Chaetomium thermophilum 60S ribosomal protein l30-like protein (CTHT_0063820)

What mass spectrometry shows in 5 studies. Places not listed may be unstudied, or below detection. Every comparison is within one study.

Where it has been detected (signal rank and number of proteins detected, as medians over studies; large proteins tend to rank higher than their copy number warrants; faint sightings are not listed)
cultured cells — #140 of 5000 (1 study)
mycelium — #1000 of 3700 (1 study)

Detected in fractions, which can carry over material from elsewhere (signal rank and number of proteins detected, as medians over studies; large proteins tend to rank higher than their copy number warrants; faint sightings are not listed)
cultured cells, high-molecular-weight SEC fractions — #220 of 3000 (1 study)

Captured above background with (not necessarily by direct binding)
IgG-Sepharose TAP pull-outs from mycelium of Chaetomium thermophilum | Naa15 pull-down vs untagged wild-type control | 4× (n=3)
ribosome-pellet fraction of anti-FLAG pull-downs from Chaetomium thermophilum membranes | SND3-TwinStrep/CCDC47-FLAG pull-down vs wild-type control pull-down, both in the ribosome-pellet fraction | 2.1× (n=4)